# A0A287IBX2 Uncharacterized protein in Hordeum vulgare

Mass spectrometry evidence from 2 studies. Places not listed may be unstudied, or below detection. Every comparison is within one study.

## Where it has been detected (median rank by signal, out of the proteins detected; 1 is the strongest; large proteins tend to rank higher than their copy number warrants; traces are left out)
• root	#470 of 1900 (1 study)
• shoot	#460 of 1800 (1 study)
• root tip	#1700 of 3900 (1 study)